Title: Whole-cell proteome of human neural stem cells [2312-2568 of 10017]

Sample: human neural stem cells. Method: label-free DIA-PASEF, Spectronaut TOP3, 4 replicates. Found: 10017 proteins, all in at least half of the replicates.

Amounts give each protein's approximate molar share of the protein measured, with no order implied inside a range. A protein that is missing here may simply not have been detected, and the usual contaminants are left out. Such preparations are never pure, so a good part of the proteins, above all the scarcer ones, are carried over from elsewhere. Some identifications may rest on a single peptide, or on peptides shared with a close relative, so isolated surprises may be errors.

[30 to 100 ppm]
gene	protein name	usual location
AAMP	Angio-associated migratory cell protein	cell membrane and cytoplasm
ABCB7	Iron-sulfur clusters transporter ABCB7, mitochondrial	mitochondrion
ABCC4	ATP-binding cassette sub-family C member 4	basolateral cell membrane and apical cell membrane
ABHD12	Lysophosphatidylserine lipase ABHD12	endoplasmic reticulum
ACACB	Acetyl-CoA carboxylase 2	mitochondrion
ADNP	Activity-dependent neuroprotector homeobox protein	nucleus and chromosome
AHNAK	Neuroblast differentiation-associated protein AHNAK	nucleus
AK1	Adenylate kinase isoenzyme 1	cytoplasm
AKAP9	A-kinase anchor protein 9	Golgi and cytoplasm
ALDH5A1	Succinate-semialdehyde dehydrogenase, mitochondrial	mitochondrion
AMPD2	AMP deaminase 2	
ANAPC7	Anaphase-promoting complex subunit 7	cytoplasm and cytoskeleton
ANKFY1	Rabankyrin-5	cytoplasm and endosome membrane
ANKRA2	Ankyrin repeat family A protein 2	cytoplasm and cytoskeleton
APOE	Apolipoprotein E	secreted and extracellular space
ARFIP1	Arfaptin-1	Golgi
ARHGAP21	Rho GTPase-activating protein 21	Golgi and cell junction
ARL2BP	ADP-ribosylation factor-like protein 2-binding protein	cytoplasm and mitochondrion
ARMC1	Armadillo repeat-containing protein 1	cytoplasm and mitochondrion
ARMT1	Damage-control phosphatase ARMT1	
ARPC1B	Actin-related protein 2/3 complex subunit 1B	cytoplasm and cytoskeleton
ARVCF	Splicing regulator ARVCF	cell junction and adherens junction
ATAD1	Outer mitochondrial transmembrane helix translocase	mitochondrion and peroxisome
ATG3	Ubiquitin-like-conjugating enzyme ATG3	cytoplasm
ATP1A2	Sodium/potassium-transporting ATPase subunit alpha-2	membrane and cell membrane
ATP2A1	Sarcoplasmic/endoplasmic reticulum calcium ATPase 1	endoplasmic reticulum and sarcoplasmic reticulum membrane
ATP6V0D1	V-type proton ATPase subunit d 1	membrane and lysosome
ATP6V1F	V-type proton ATPase subunit F	cytoplasmic vesicle and secretory vesicle
BABAM1	BRISC and BRCA1-A complex member 1	cytoplasm and nucleus
BCAM	Basal cell adhesion molecule	cell membrane
CBFB	Core-binding factor subunit beta	nucleus
CBX1	Chromobox protein homolog 1	nucleus
CD151	CD151 antigen	cell membrane
CD59	CD59 glycoprotein	cell membrane and secreted
CDC123	Translation initiation factor eIF2 assembly protein	cytoplasm
CDC23	Cell division cycle protein 23 homolog	
CDC42BPB	Serine/threonine-protein kinase MRCK beta	cytoplasm and cell membrane
CDH24	Cadherin-24	cell membrane
CENPF	Centromere protein F	cytoplasm and perinuclear region
CHMP1A	Charged multivesicular body protein 1a	cytoplasm and endosome membrane
CHMP2B	Charged multivesicular body protein 2b	cytoplasm and cytosol
CHMP6	Charged multivesicular body protein 6	endomembrane system and endosome membrane
CHTF18	Chromosome transmission fidelity protein 18 homolog	nucleus
CLTB	Clathrin light chain B	cytoplasmic vesicle membrane and membrane
CMBL	Carboxymethylenebutenolidase homolog	cytoplasm and cytosol
CMSS1	Protein CMSS1	
CNTN4	Contactin-4	cell membrane and secreted
COA3	Cytochrome c oxidase assembly factor 3 homolog, mitochondrial	mitochondrion
COL11A1	Collagen alpha-1(XI) chain	secreted and extracellular space
CPT2	Carnitine O-palmitoyltransferase 2, mitochondrial	mitochondrion
CRK	Adapter molecule crk	cytoplasm and cell membrane
CSTF1	Cleavage stimulation factor subunit 1	nucleus
CTSB	Cathepsin B	lysosome and melanosome
DCAF1	DDB1- and CUL4-associated factor 1	cytoplasm and nucleus
DCTD	Deoxycytidylate deaminase	
DCTN3	Dynactin subunit 3	cytoplasm and cytoskeleton
DCTN4	Dynactin subunit 4	cytoplasm and cytoskeleton
DCX	Neuronal migration protein doublecortin	cytoplasm and cell projection
DDX19B	ATP-dependent RNA helicase DDX19B	cytoplasm and nucleus
DDX20	Probable ATP-dependent RNA helicase DDX20	cytoplasm and nucleus
DDX24	ATP-dependent RNA helicase DDX24	cytoplasm and nucleus
DDX27	Probable ATP-dependent RNA helicase DDX27	nucleus and nucleolus
DDX49	Probable ATP-dependent RNA helicase DDX49	nucleus and nucleolus
DERA	Deoxyribose-phosphate aldolase	cytoplasm and cytoplasmic granule
DHRS7	Dehydrogenase/reductase SDR family member 7	endoplasmic reticulum
DLG3	Disks large homolog 3	
DLGAP5	Disks large-associated protein 5	nucleus and cytoplasm
DMAP1	DNA methyltransferase 1-associated protein 1	nucleus and cytoplasm
DPCD	Protein DPCD	
ECPAS	Proteasome adapter and scaffold protein ECM29	endoplasmic reticulum and endosome
EIF1AY	Eukaryotic translation initiation factor 1A, Y-chromosomal	cytoplasm
EIF3C	Eukaryotic translation initiation factor 3 subunit C	cytoplasm
EIF4G3	Eukaryotic translation initiation factor 4 gamma 3	
ELAC2	Zinc phosphodiesterase ELAC protein 2	mitochondrion and nucleus
ELP1	Elongator complex protein 1	cytoplasm and nucleus
EMC2	ER membrane protein complex subunit 2	endoplasmic reticulum
ERAP1	Endoplasmic reticulum aminopeptidase 1	endoplasmic reticulum
ERCC2	General transcription and DNA repair factor IIH helicase subunit XPD	nucleus and cytoplasm
ERMP1	Endoplasmic reticulum metallopeptidase 1	endoplasmic reticulum
ESF1	ESF1 homolog	nucleus and nucleolus
EYA3	Protein phosphatase EYA3	cytoplasm and nucleus
FN3K	Fructosamine-3-kinase	
FOXG1	Forkhead box protein G1	nucleus
FUT8	Alpha-(1,6)-fucosyltransferase	Golgi
GATAD2B	Transcriptional repressor p66-beta	nucleus and chromosome
GBE1	1,4-alpha-glucan-branching enzyme	
GDAP1	Ganglioside-induced differentiation-associated protein 1	mitochondrion and cytoplasm
GEMIN5	Gem-associated protein 5	nucleus and nucleoplasm
GINS3	DNA replication complex GINS protein PSF3	nucleus and chromosome
GNAI1	Guanine nucleotide-binding protein G(i) subunit alpha-1	nucleus and cytoplasm
GPAA1	GPI-anchor transamidase component GPAA1	endoplasmic reticulum
GPKOW	G-patch domain and KOW motifs-containing protein	nucleus
GSTK1	Glutathione S-transferase kappa 1	peroxisome
GTF2A2	Transcription initiation factor IIA subunit 2	nucleus
GTF3C4	General transcription factor 3C polypeptide 4	nucleus
H1-6	Histone H1t	nucleus and chromosome
HDAC6	Protein deacetylase HDAC6	cytoplasm and cytoskeleton
HMGN5	High mobility group nucleosome-binding domain-containing protein 5	nucleus
HSD17B7	3-keto-steroid reductase/17-beta-hydroxysteroid dehydrogenase 7	endoplasmic reticulum
IFT25	Intraflagellar transport protein 25 homolog	cell projection and cilium
IK	Protein Red	nucleus and nucleoplasm
IL1RAP	Interleukin-1 receptor accessory protein	cell membrane and secreted
IMPDH1	Inosine-5'-monophosphate dehydrogenase 1	cytoplasm and nucleus
INTS11	Integrator complex subunit 11	nucleus and cytoplasm
IPO11	Importin-11	cytoplasm and nucleus
IRF2BP1	Interferon regulatory factor 2-binding protein 1	nucleus
IVNS1ABP	Influenza virus NS1A-binding protein	cytoplasm and cytoskeleton
JAG1	Protein jagged-1	membrane and cell membrane
JTB	Protein JTB	membrane and mitochondrion
JUP	Junction plakoglobin	cell junction and adherens junction
KIF15	Kinesin-like protein KIF15	cytoplasm and cytoskeleton
KIF2C	Kinesin-like protein KIF2C	cytoplasm and cytoskeleton
KLC2	Kinesin light chain 2	cytoplasm and cytoskeleton
LDB1	LIM domain-binding protein 1	nucleus
LDLR	Low-density lipoprotein receptor	cell membrane and membrane
LGMN	Legumain	lysosome
LRRC4B	Leucine-rich repeat-containing protein 4B	membrane and presynaptic cell membrane
LSAMP	Limbic system-associated membrane protein	cell membrane
LSM4	U6 snRNA-associated Sm-like protein LSm4	nucleus
LYPLAL1	Lysophospholipase-like protein 1	cytoplasm and cytosol
MAN2B1	Lysosomal alpha-mannosidase	lysosome
MAPK14	Mitogen-activated protein kinase 14	cytoplasm and nucleus
METTL14	N(6)-adenosine-methyltransferase non-catalytic subunit METTL14	nucleus
MFSD10	Major facilitator superfamily domain-containing protein 10	nucleus and cell membrane
MIA3	Transport and Golgi organization protein 1 homolog	endoplasmic reticulum
MRPL2	Large ribosomal subunit protein uL2m	mitochondrion
MRPL24	Large ribosomal subunit protein uL24m	mitochondrion
MRPL4	Large ribosomal subunit protein uL4m	mitochondrion
MRPL40	Large ribosomal subunit protein mL40	mitochondrion
MRPS18A	Large ribosomal subunit protein mL66	mitochondrion
MT-ND3	NADH-ubiquinone oxidoreductase chain 3	mitochondrion
MT-ND4	NADH-ubiquinone oxidoreductase chain 4	mitochondrion
MTNAP1	Mitochondrial nucleoid-associated protein 1	mitochondrion
MTX2	Metaxin-2	mitochondrion
MYO1C	Unconventional myosin-Ic	cytoplasm and nucleus
MYO6	Unconventional myosin-VI	Golgi and nucleus
NACC1	Nucleus accumbens-associated protein 1	nucleus and cytoplasm
NBN	Nibrin	nucleus and chromosome
NDC80	Kinetochore protein NDC80 homolog	nucleus and chromosome
NDUFB6	NADH dehydrogenase [ubiquinone] 1 beta subcomplex subunit 6	mitochondrion
NDUFB8	NADH dehydrogenase [ubiquinone] 1 beta subcomplex subunit 8, mitochondrial	mitochondrion
NFYB	Nuclear transcription factor Y subunit beta	nucleus
NHP2	H/ACA ribonucleoprotein complex subunit 2	nucleus and nucleolus
NPC1	NPC intracellular cholesterol transporter 1	late endosome membrane and lysosome
NUCB2	Nucleobindin-2	Golgi and membrane
NUDT1	Oxidized purine nucleoside triphosphate hydrolase	cytoplasm and cytosol
NUF2	Kinetochore protein Nuf2	nucleus and chromosome
NXT1	NTF2-related export protein 1	nucleus and cytoplasm
OGFOD1	Prolyl 3-hydroxylase OGFOD1	cytoplasm and nucleus
ORC6	Origin recognition complex subunit 6	nucleus
OSGEP	tRNA N6-adenosine threonylcarbamoyltransferase	cytoplasm and nucleus
PAPSS2	Bifunctional 3'-phosphoadenosine 5'-phosphosulfate synthase 2	
PARD3	Partitioning defective 3 homolog	cytoplasm and endomembrane system
PBK	Lymphokine-activated killer T-cell-originated protein kinase	
PCID2	PCI domain-containing protein 2	cytoplasm and nucleus
PCK2	Phosphoenolpyruvate carboxykinase [GTP], mitochondrial	mitochondrion
PDE6D	Retinal rod rhodopsin-sensitive cGMP 3',5'-cyclic phosphodiesterase subunit delta	cytoplasm and cytosol
PDXK	Pyridoxal kinase	cytoplasm and cytosol
PEG10	Retrotransposon-derived protein PEG10	extracellular vesicle membrane and cytoplasm
PFDN4	Prefoldin subunit 4	nucleus and cytoplasm
PHAX	Phosphorylated adapter RNA export protein	nucleus and nucleoplasm
PHF2	Lysine-specific demethylase PHF2	nucleus and nucleolus
PHF3	PHD finger protein 3	
PIGK	GPI-anchor transamidase	endoplasmic reticulum
PIGT	GPI-anchor transamidase component PIGT	endoplasmic reticulum
PIN1	Peptidyl-prolyl cis-trans isomerase NIMA-interacting 1	nucleus and cytoplasm
PLOD3	Multifunctional procollagen lysine hydroxylase and glycosyltransferase LH3	rough endoplasmic reticulum and endoplasmic reticulum
PNISR	Arginine/serine-rich protein PNISR	nucleus
POLR2F	DNA-directed RNA polymerases I, II, and III subunit RPABC2	nucleus and nucleolus
PPIF	Peptidyl-prolyl cis-trans isomerase F, mitochondrial	mitochondrion
PPM1A	Protein phosphatase 1A	nucleus and cytoplasm
PPP2CB	Serine/threonine-protein phosphatase 2A catalytic subunit beta isoform	cytoplasm and nucleus
PPP6R3	Serine/threonine-protein phosphatase 6 regulatory subunit 3	cytoplasm and nucleus
PPWD1	Peptidylprolyl isomerase domain and WD repeat-containing protein 1	nucleus
PRDM16	Histone-lysine N-methyltransferase PRDM16	nucleus and cytoplasm
PREB	Guanine nucleotide-exchange factor SEC12	endoplasmic reticulum and nucleus
PRKAR1A	cAMP-dependent protein kinase type I-alpha regulatory subunit	cell membrane
PRXL2B	Prostamide/prostaglandin F synthase	cytoplasm and cytosol
PSRC1	Proline/serine-rich coiled-coil protein 1	cytoplasm and cytoskeleton
PTK2	Focal adhesion kinase 1	cell junction and focal adhesion
PTRHD1	Putative peptidyl-tRNA hydrolase PTRHD1	
PTTG1IP	Pituitary tumor-transforming gene 1 protein-interacting protein	membrane and cytoplasm
PWP1	Periodic tryptophan protein 1 homolog	nucleus and nucleolus
RAB1B	Ras-related protein Rab-1B	cytoplasm and membrane
RAB23	Ras-related protein Rab-23	cell membrane and cytoplasm
RABL6	Rab-like protein 6	cytoplasm and nucleus
RAD21	Double-strand-break repair protein rad21 homolog	nucleus and chromosome
RAD54L2	Helicase ARIP4	nucleus
RAP2B	Ras-related protein Rap-2b	recycling endosome membrane
REPS1	RalBP1-associated Eps domain-containing protein 1	membrane and clathrin-coated pit
RETREG3	Reticulophagy regulator 3	endoplasmic reticulum
RFC1	Replication factor C subunit 1	nucleus
RIF1	Telomere-associated protein RIF1	nucleus and chromosome
RIPOR2	Rho family-interacting cell polarization regulator 2	cytoplasm and cytoskeleton
ROCK2	Rho-associated protein kinase 2	cytoplasm and cell membrane
RPL26L1	Ribosomal protein uL24-like	
RPLP0P6	Putative ribosomal protein uL10-like	
SAMHD1	Deoxynucleoside triphosphate triphosphohydrolase SAMHD1	nucleus and chromosome
SCAF8	SR-related and CTD-associated factor 8	nucleus
SDK2	Protein sidekick-2	cell membrane and synapse
SEC11A	Signal peptidase complex catalytic subunit SEC11A	endoplasmic reticulum
SLC30A1	Proton-coupled zinc antiporter SLC30A1	cell membrane and basolateral cell membrane
SLC35A4	SLC35A4 upstream open reading frame protein	mitochondrion
SMNDC1	Survival of motor neuron-related-splicing factor 30	nucleus and cajal body
SNRPE	Small nuclear ribonucleoprotein E	cytoplasm and cytosol
SNX1	Sorting nexin-1	endosome membrane and Golgi
SOD2	Superoxide dismutase [Mn], mitochondrial	mitochondrion
SPTBN2	Spectrin beta chain, non-erythrocytic 2	cytoplasm and cytoskeleton
SQLE	Squalene monooxygenase	microsome membrane and endoplasmic reticulum
STAM	Signal transducing adapter molecule 1	cytoplasm and early endosome membrane
STAU1	Double-stranded RNA-binding protein Staufen homolog 1	cytoplasm and rough endoplasmic reticulum
STAU2	Double-stranded RNA-binding protein Staufen homolog 2	cytoplasm and nucleus
STX17	Syntaxin-17	endoplasmic reticulum and smooth endoplasmic reticulum membrane
STXBP3	Syntaxin-binding protein 3	cytoplasm and cytosol
SUMF2	Inactive C-alpha-formylglycine-generating enzyme 2	endoplasmic reticulum
SUOX	Sulfite oxidase, mitochondrial	mitochondrion
SUPT4H1	Transcription elongation factor SPT4	nucleus
TAB1	TGF-beta-activated kinase 1 and MAP3K7-binding protein 1	cytoplasm and cytosol
TACC3	Transforming acidic coiled-coil-containing protein 3	cytoplasm and cytoskeleton
TBC1D24	TBC1 domain family member 24	cell membrane and cytoplasm
TBC1D5	TBC1 domain family member 5	endosome membrane and cytoplasmic vesicle
TBK1	Serine/threonine-protein kinase TBK1	cytoplasm
TCF12	Transcription factor 12	nucleus
THNSL1	Threonine synthase-like 1	
TKFC	Triokinase/FMN cyclase	
TM4SF4	Transmembrane 4 L6 family member 4	membrane
TMEM35A	Novel acetylcholine receptor chaperone	peroxisome and cytoplasmic vesicle
TMTC3	Protein O-mannosyl-transferase TMTC3	membrane and endoplasmic reticulum
TOMM5	Mitochondrial import receptor subunit TOM5 homolog	mitochondrion
TOR1AIP2	Torsin-1A-interacting protein 2	endoplasmic reticulum and nucleus
TPM2	Tropomyosin beta chain	cytoplasm and cytoskeleton
TPX2	Targeting protein for Xklp2	nucleus and cytoplasm
TRIP6	Thyroid receptor-interacting protein 6	cytoplasm and cytoskeleton
TRMT6	tRNA (adenine(58)-N(1))-methyltransferase non-catalytic subunit TRM6	nucleus
TSEN34	tRNA-splicing endonuclease subunit Sen34	nucleus and nucleolus
UBA3	NEDD8-activating enzyme E1 catalytic subunit	
UBE2E1	Ubiquitin-conjugating enzyme E2 E1	nucleus
UBE2Z	Ubiquitin-conjugating enzyme E2 Z	cytoplasm and nucleus
UBE3A	Ubiquitin-protein ligase E3A	cytoplasm and nucleus
UBQLN1	Ubiquilin-1	cytoplasm and nucleus
UNC45A	Protein unc-45 homolog A	cytoplasm and perinuclear region
UPF3B	Regulator of nonsense transcripts 3B	nucleus and cytoplasm
UQCR10	Cytochrome b-c1 complex subunit 9	mitochondrion
UTRN	Utrophin	postsynaptic cell membrane and cytoplasm
VAMP3	Vesicle-associated membrane protein 3	early endosome membrane and recycling endosome membrane
VPS45	Vacuolar protein sorting-associated protein 45	Golgi and endosome membrane
WASL	Actin nucleation-promoting factor WASL	cytoplasm and cytoskeleton
WFS1	Wolframin	endoplasmic reticulum and cytoplasmic vesicle
WTAP	Pre-mRNA-splicing regulator WTAP	nucleus and nucleoplasm
YARS2	Tyrosine--tRNA ligase, mitochondrial	mitochondrion
YIPF4	Protein YIPF4	Golgi
YME1L1	ATP-dependent zinc metalloprotease YME1L1	mitochondrion
ZC3H4	Zinc finger CCCH domain-containing protein 4	chromosome
ZNF24	Zinc finger protein 24	nucleus
ZNF326	DBIRD complex subunit ZNF326	nucleus
ZNF521	Zinc finger protein 521	nucleus
ZZEF1	Zinc finger ZZ-type and EF-hand domain-containing protein 1	